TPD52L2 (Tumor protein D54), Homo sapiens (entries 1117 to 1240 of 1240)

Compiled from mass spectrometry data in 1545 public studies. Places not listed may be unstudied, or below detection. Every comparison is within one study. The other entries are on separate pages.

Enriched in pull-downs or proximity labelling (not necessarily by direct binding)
APEX2 proximity-labelling streptavidin pull-downs from human HEK293 Flp-In T-REx cells; APEX2-ULK1 vs APEX2 alone, both with FIP200 siRNA: 3.2-fold (n=3)
streptavidin pull-downs of biotinylated proteins from human HEK293 DPP9 knockout Flp-In T-REx cells; HA-miniTurboID-DPP9 S730A pull-down vs cells without bait, both with thapsigargin: quantified only in mTB-DPP9 S730A bait (n=2)
acyl-biotin exchange streptavidin pull-downs from human HEK293 cells; hydroxylamine-treated (S-palmitoylated protein enrichment) vs no hydroxylamine control: quantified only in hydroxylamine (n=4)
anti-FLAG pull-downs from mitochondria of human HEK293T cells; TOMM22-FLAG pull-down vs empty vector pull-down, both after tBu-PhoX crosslinking: 2.9-fold (n=5)
streptavidin pull-downs from human hTERT RPE-1 cells after biotin labelling; BirA*-OPTN pull-down vs BirA* alone: 2.3-fold (n=3)
immunoprecipitates from human JJN3 myeloma cells; anti-DCAF1 pull-down vs IgG pull-down, VPR08 (300)-treated cells: 2.8-fold (n=3)
human L3.6pl pancreatic cancer cells; 3D spheroids (tumor-initiating cell enriched) vs 2D culture: 1.4-fold (n=2)
streptavidin pull-downs of biotinylated proteins from human MRC-5/hTERT lung fibroblasts expressing TurboID fusions; IFNAR1-TurboID vs Lyn11-GFP-TurboID, no IFN-α2: 3.7-fold (n=2)
streptavidin pull-downs of biotinylated proteins from human MRC-5/hTERT lung fibroblasts expressing TurboID fusions; IFNAR1-TurboID vs Lyn11-GFP-TurboID, both with IFN-α2 for 20 min: 4.1-fold (n=3)
streptavidin pull-downs of biotinylated proteins from human MRC-5/hTERT lung fibroblasts expressing TurboID fusions; IFNAR1-TurboID vs Lyn11-GFP-TurboID, both with IFN-α2 for 60 min: 3.3-fold (n=3)
streptavidin pull-downs from a human pancreatic cell line (KP4, Suit-2 or h6c7) expressing BirA* constructs; BirA*-KRasG12V pull-down vs BirA* alone, cells on plastic dishes: quantified only in KRas plastic (n=3)
APEX2 proximity-labelling streptavidin pull-downs from human U2OS Flp-In T-REx cells expressing mitochondria-anchored FRB-FIS1; APEX2-ULK1 wild type vs APEX2 alone, both tethered to mitochondria: 5.8-fold (n=3)

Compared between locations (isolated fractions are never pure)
Homo sapiens; embryonal carcinoma cells vs foreskin fibroblasts: 2.1-fold lower (n=3)
Homo sapiens; primary adipocytes vs stromal vascular fraction: 1.8-fold higher (n=7)
guanidine-HCl extracts of thoracic aortic aneurysm tissue from patients; anion exchange late peak vs protein extract: 4.4-fold lower (n=3)
guanidine-HCl extracts of thoracic aortic aneurysm tissue from patients; heparin cation exchange peak vs protein extract: quantified only in Protein extract (n=4)
extracellular vesicles isolated by density gradient from postmortem brain tissue of individuals with Alzheimer's disease; density fraction 7 (mitochondria-enriched EVs) vs fraction 4 (endo-lysosomal-enriched EVs): 1.9-fold lower (n=8)
Homo sapiens; CD8+ T cells vs B cells: 3.3-fold lower (n=4)
Homo sapiens cultured cells; nucleus vs cytoplasm in mock-infected cells: 5.1-fold lower (n=4)
Homo sapiens; embryonic stem cells vs foreskin fibroblasts: 2.9-fold lower (n=3)
laser-microdissected epithelial cells from human fallopian tube lesions and high-grade serous carcinoma; FOXJ1-positive vs FOXJ1-negative epithelium: 1.7-fold lower (n=25)
laser-capture microdissected formalin-fixed lung tissue from humans; fibroblastic foci vs IPF alveoli: 2.6-fold higher (n=12)
Homo sapiens; fibroblasts vs iPSCs: 2.8-fold higher (n=3)
Homo sapiens; foreskin fibroblasts vs H9 embryonic stem cells: 2.2-fold higher (n=3)
Homo sapiens; foreskin fibroblasts vs HS980 embryonic stem cells: 1.9-fold higher (n=3)
Homo sapiens foreskin fibroblasts; nuclear vs cytoplasmic fraction, mock-infected: 4.4-fold lower (n=3)
human HEK293T cells expressing cleavable epitope-tagged SEC61b; microsomes vs cell lysate: 2-fold higher (n=3)
Homo sapiens; hepatic stellate cells vs hepatocytes: 6.6-fold higher (n=3)
Homo sapiens; HT-29 cells vs iPSCs: 3.3-fold higher (n=3)
Homo sapiens; Huh-7 Lunet hepatoma cells vs HEK293 cells: 1.9-fold higher (n=4)
Homo sapiens; HUVECs vs iPSCs: 2-fold higher (n=3)
Homo sapiens; liver sinusoidal endothelial cells vs hepatocytes: 6.2-fold higher (n=3)
Homo sapiens; MCF-7 vs HEK293 cells: 7.4-fold higher (n=3)
Homo sapiens; monocytes vs CD8+ T cells: 5-fold higher (n=4)
human neural stem cells; nucleus vs whole cell input: 3.7-fold lower (n=4)
human neural stem cells; nucleus vs cytosol: 4.4-fold lower (n=4)
Homo sapiens; hSYN1::dTomato+ neurons vs SOX2::EGFP+ progenitors at day 40: 1.4-fold lower (n=3)
Homo sapiens; hSYN1::dTomato+ neurons vs SOX2::EGFP+ progenitors at day 60: 1.3-fold lower (n=3)
Homo sapiens; hSYN1::dTomato+ neurons vs SOX2::EGFP+ progenitors at day 90: 1.3-fold lower (n=3)
Homo sapiens; PC3 vs 22RV1 cells, both vehicle controls in full medium: 2.2-fold higher (n=2)
Homo sapiens; RKO cells vs iPSCs: 2.6-fold higher (n=3)
human SW480 colorectal cancer cells; small membrane-bound remnants vs cell lysate: 4-fold lower (n=3)
human SW620 colorectal cancer cells; small membrane-bound remnants vs cell lysate: 2.7-fold lower (n=3)
Homo sapiens trophectoderm stem cells; extracellular vesicles vs whole cell lysate: 2-fold lower (n=6)
Homo sapiens; whole adipose tissue vs stromal vascular fraction: 1.6-fold higher (n=7)

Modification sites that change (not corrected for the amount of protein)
K108 ubiquitylation (GlyGly on lysine) (O43399): left atrial appendage tissue of patients undergoing cardiac valve surgery; atrial fibrillation vs sinus rhythm: 1.5-fold lower (n=3)
K127 GlyGly(K) remnant of ubiquitin and ISG15 conjugation (O43399): lipid droplets isolated from oleic acid-treated, Mycobacterium tuberculosis-infected human THP-1 macrophages; ISG15 knockdown vs control: quantified only in ISG15 knockdown (n=3)
K165 GlyGly(K) remnant of ubiquitin and ISG15 conjugation (O43399): lipid droplets isolated from oleic acid-treated, Mycobacterium tuberculosis-infected human THP-1 macrophages; ISG15 knockdown vs control: quantified only in ISG15 knockdown (n=3)
K175 acetylation (O43399): human HAP1 cells; HDAC3 knockout with catalytically inactive HDAC3 vs wild type: 1.4-fold lower (n=3)
K70 acetylation (O43399): human HAP1 cells; HDAC3 knockout with catalytically inactive HDAC3 vs wild type: 1.5-fold lower (n=3)
K70 GlyGly(K) remnant of ubiquitin and ISG15 conjugation (O43399): lipid droplets isolated from oleic acid-treated, Mycobacterium tuberculosis-infected human THP-1 macrophages; ISG15 knockdown vs control: 7.9-fold higher (n=3)
K78 acetylation (O43399): human HAP1 cells; HDAC3 knockout with catalytically inactive HDAC3 vs wild type: 2-fold lower (n=3)
S12 phosphorylation (O43399): human 5637 bladder cancer cells; hypoxia and glucose deprivation vs normoxia and glucose-replete: 2.7-fold lower (n=3)
S12 phosphorylation (O43399): human cardiac myocytes (HCM) in culture; 10% serum (10 min) vs untreated: 1.6-fold higher (n=4)
S12 phosphorylation (O43399): FACS-sorted erythroid cells from in vitro differentiation of human CD34+ hematopoietic stem and progenitor cells; orthochromatic stage vs polychromatophilic stage: 4-fold lower (n=4)
S12 phosphorylation (O43399): human NCI-H358 lung cancer cells; MRTX1257 (24 h) vs DMSO: 1.5-fold lower (n=4)
S12 phosphorylation (O43399): human foreskin fibroblast HFF-1 cells; monkeypox virus infection (24 h) vs mock: 1.6-fold higher (n=5)
S12 phosphorylation (O43399): human Jurkat T cells; activation for 15 min vs unstimulated: 2.5-fold higher (n=3)
S12 phosphorylation (O43399): human Jurkat T cells; activation for 6 h vs unstimulated: 3-fold higher (n=3)
S12 phosphorylation (O43399): human Jurkat T cells; activation for 18 h vs unstimulated: 3.4-fold higher (n=3)
S12 phosphorylation (O43399): human MDA-MB-231 breast cancer cells; 500 nM HSND80 (24 h) vs DMSO: 3.6-fold lower (n=4)
S12 phosphorylation (O43399): human MIA PaCa-2 pancreatic cancer cells; MRTX1257 (24 h) vs DMSO: 1.7-fold lower (n=4)
S12 phosphorylation (O43399): human RPE1 epithelial cells; DYRK1B-SFB overexpression (doxycycline, 36 h) vs DYRK1B control line: 2.5-fold lower (n=2)
S12 phosphorylation (O43399): human RPE-1 retinal pigment epithelial cells; DYRK1A(WT)-SFB overexpression vs parental: 2.3-fold lower (n=4)
S12 phosphorylation (O43399): human RPE-1 retinal pigment epithelial cells; kinase-dead DYRK1A(K188R)-SFB vs wild-type DYRK1A-SFB overexpression: 3.7-fold higher (n=4)
S12 phosphorylation (O43399): human skin-derived mast cells cultured from skin; SCF (8 min) vs untreated: 1.9-fold higher (n=3)
S12 phosphorylation (O43399): human skin-derived mast cells cultured from skin; SCF (30 min) vs untreated: 4.4-fold higher (n=3)
S12 phosphorylation (O43399): human skin-derived mast cells cultured from foreskin tissue; SCF (8 min) vs untreated: 1.9-fold higher (n=3)
S12 phosphorylation (O43399): human skin-derived mast cells cultured from foreskin tissue; SCF (30 min) vs untreated: 4.4-fold higher (n=3)
S12 phosphorylation (O43399): human pluripotent stem cells differentiating into cerebral organoids; 4 days vs 0 min of differentiation: 1.4-fold lower (n=4)
S12 phosphorylation (O43399): human pluripotent stem cells differentiating into cerebral organoids; 8 days vs 0 min of differentiation: 1.4-fold lower (n=4)
S12 phosphorylation (O43399): CMAS knockout THP-1 macrophages stimulated with LPS; lipid-tethered Siglec-9 glycopolypeptide vs vehicle, both with LPS for 5 min: 1.3-fold higher (n=3)
S12 phosphorylation (O43399): human U251 glioblastoma cells; 10 µM ALGERNON (72 h) vs untreated: 2.2-fold higher (n=4)
S145 phosphorylation (O43399): human cardiac myocytes (HCM) in culture; 10% serum (10 min) vs untreated: 1.6-fold lower (n=4)
S149 phosphorylation (O43399): human RPE1 epithelial cells; DYRK1B-SFB overexpression (doxycycline, 36 h) vs DYRK1B control line: 1.5-fold higher (n=2)
S149 phosphorylation (O43399): human RPE-1 retinal pigment epithelial cells; DYRK1A(WT)-SFB overexpression vs parental: 1.6-fold lower (n=4)
S149 phosphorylation (O43399): human RPE-1 retinal pigment epithelial cells; kinase-dead DYRK1A(K188R)-SFB vs wild-type DYRK1A-SFB overexpression: 1.6-fold higher (n=4)
S161 phosphorylation (O43399): human BL-2 Burkitt lymphoma cells; 30 min anti-IgM stimulation vs unstimulated, both with DMSO solvent: 2-fold higher (n=2)
S161 phosphorylation (O43399): human cardiac myocytes (HCM) in culture; 10% serum (10 min) vs untreated: 3.7-fold higher (n=4)
S161 phosphorylation (O43399): human HCT116 cells; Salmonella infection for 2 h vs 30 min: 1.7-fold lower (n=3)
S161 phosphorylation (O43399): mononuclear cells from acute myeloid leukemia patient blood, snap-frozen; overnight delay vs direct processing, both snap-frozen: 11-fold higher (n=2)
S161 phosphorylation (O43399): human MCF7 breast cancer cells; tamoxifen-resistant (TAMR) vs parental, both serum-starved and unstimulated: 5.5-fold higher (n=3)
S161 phosphorylation (O43399): human SW-480 colorectal adenocarcinoma cells; LB-100 (4 µM, 12 h) vs untreated: 4-fold higher (n=4)
S166 phosphorylation (O43399): human BL-2 Burkitt lymphoma cells; 30 min anti-IgM stimulation vs unstimulated, both with DMSO solvent: 4.1-fold lower (n=2)
S166 phosphorylation (O43399): human H1975 lung adenocarcinoma cells; osimertinib-resistant AZR3 vs sensitive parental, both treated with 50 nM osimertinib for 1 h: 1.9-fold lower (n=3)
S166 phosphorylation (O43399): human MIA PaCa-2 pancreatic cancer cells; MRTX1257 (24 h) vs DMSO: 2.8-fold higher (n=4)
S166 phosphorylation (O43399): human retinal pigment epithelial cells; okadaic acid vs untreated: 1.6-fold lower (n=3)
S166 phosphorylation (O43399): human RPE1 epithelial cells; DYRK1B-SFB overexpression (doxycycline, 36 h) vs DYRK1B control line: 1.3-fold higher (n=2)
S166 phosphorylation (O43399): differentiated human SGBS adipocytes at day 12; 2 µM rosiglitazone vs solvent control: 18-fold higher (n=4)
S166 phosphorylation (O43399): differentiated human SGBS adipocytes at day 12 vs human SGBS preadipocytes; differentiated adipocytes (solvent) vs preadipocytes: 100-fold lower (n=4)
S166 phosphorylation (O43399): human skin-derived mast cells cultured from skin; SCF (8 min) vs untreated: 2.2-fold higher (n=3)
S166 phosphorylation (O43399): human pluripotent stem cells differentiating into cerebral organoids; 8 days vs 0 min of differentiation: 1.6-fold higher (n=4)
S166 phosphorylation (O43399): human T24 bladder cancer cells; hypoxia and glucose deprivation vs normoxia and glucose-replete: 5.9-fold lower (n=3)
S166 phosphorylation (O43399): CMAS knockout THP-1 macrophages stimulated with LPS; lipid-tethered Siglec-9 glycopolypeptide vs vehicle, both with LPS for 5 min: 1.3-fold lower (n=3)
S166 phosphorylation (O43399): human U2OS osteosarcoma cells; ionizing irradiation vs untreated, urea lysis: 1.7-fold lower (n=3)
S19 phosphorylation (O43399): human PANC-1 pancreatic carcinoma cells; vvDD-IL2 vaccinia virus infection vs mock: 1.5-fold higher (n=4)
S19 and/or T23 phosphorylation (O43399): differentiated human SGBS adipocytes at day 12; 2 µM rosiglitazone vs solvent control: 4.2-fold higher (n=4)
S195 phosphorylation (O43399): human cardiac myocytes (HCM) in culture; 10% serum (10 min) vs untreated: 14-fold higher (n=4)
S21 phosphorylation (O43399): differentiated human SGBS adipocytes at day 12; 2 µM rosiglitazone vs solvent control: 5.5-fold higher (n=4)
S21 phosphorylation (O43399): human SW-480 colorectal adenocarcinoma cells; LB-100 (4 µM, 12 h) vs untreated: 3.7-fold higher (n=4)
S21 phosphorylation (O43399): human WTC11 induced pluripotent stem cells in pluripotency medium; hypertonic shock for 5 min vs untreated control: 4.3-fold higher (n=4)
S3 phosphorylation (O43399): human skin-derived mast cells cultured from skin; SCF (8 min) vs untreated: quantified only in SCF 8 min (n=3)
S3 phosphorylation (O43399): human skin-derived mast cells cultured from skin; SCF (30 min) vs untreated: quantified only in SCF 30 min (n=3)
S3 phosphorylation (O43399): human skin-derived mast cells cultured from foreskin tissue; SCF (8 min) vs untreated: quantified only in SCF 8 min (n=3)
S3 phosphorylation (O43399): human skin-derived mast cells cultured from foreskin tissue; SCF (30 min) vs untreated: quantified only in SCF 30 min (n=3)
S3 phosphorylation (O43399): human pluripotent stem cells differentiating into cerebral organoids; 8 days vs 0 min of differentiation: 1.3-fold lower (n=4)
S84 phosphorylation (O43399): human BL-2 Burkitt lymphoma cells; 30 min anti-IgM stimulation vs unstimulated, both with DMSO solvent: 2.5-fold higher (n=2)
S96 phosphorylation (O43399): human NCI-H358 lung cancer cells; MRTX1257 (72 h) vs DMSO: 1.4-fold lower (n=4)
S96 phosphorylation (O43399): human HaCaT cells; 10% serum (10 min) vs untreated: 3.2-fold higher (n=4)
S96 phosphorylation (O43399): human MCF7 breast cancer cells; tamoxifen-resistant (TAMR) vs parental, both serum-starved and unstimulated: 5.8-fold higher (n=3)
S96 phosphorylation (O43399): primary human monocyte-derived macrophages differentiated in vitro from blood CD14+ monocytes; M2a (M-CSF, then IL-4 and IL-13) vs M1 (GM-CSF, then LPS and IFN-γ): 13-fold higher (n=4)
S96 phosphorylation (O43399): human OVCAR5 ovarian cancer cells; cisplatin for 24 h vs untreated, V5-CT45 cells: 1.7-fold lower (n=4)
S96 phosphorylation (O43399): human retinal pigment epithelial cells; USP7 inhibitor (2 h) vs untreated: 3.2-fold lower (n=3)
S96 phosphorylation (O43399): human retinal pigment epithelial cells; USP7 inhibitor (4 h) vs untreated: 2.9-fold lower (n=2)
S96 phosphorylation (O43399): human retinal pigment epithelial cells; okadaic acid vs untreated: 3.5-fold lower (n=3)
S96 phosphorylation (O43399): differentiated human SGBS adipocytes at day 12; 2 µM rosiglitazone vs solvent control: 2.2-fold lower (n=4)
T163 phosphorylation (O43399): human BT-474 cells; 10% serum (10 min) vs untreated: 4.4-fold lower (n=4)
T163 phosphorylation (O43399): human RPE1 epithelial cells; DYRK1B-SFB overexpression (doxycycline, 36 h) vs DYRK1B control line: 1.3-fold higher (n=2)
T173 phosphorylation (O43399): human HMEC-1 microvascular endothelial cells; calcium ionophore-derived EVs (30 min) vs PBS: 1.8-fold lower (n=3)
T23 phosphorylation (O43399): human retinal pigment epithelial cells; okadaic acid vs untreated: 1.5-fold higher (n=3)
T23 phosphorylation (O43399): human RPE1 epithelial cells; DYRK1B-SFB overexpression (doxycycline, 36 h) vs DYRK1B control line: 1.5-fold higher (n=2)
T23 phosphorylation (O43399): human pluripotent stem cells differentiating into cerebral organoids; 8 days vs 0 min of differentiation: 1.5-fold higher (n=4)
Y106 phosphotyrosine (O43399): human TMD8 lymphoma cells expressing BTK; pirtobrutinib vs DMSO in wild-type BTK cells: 2.4-fold lower (n=2)
Y106 phosphotyrosine (O43399): human TMD8 lymphoma cells expressing BTK; pirtobrutinib vs DMSO in BTK L528W cells: 2.7-fold lower (n=3)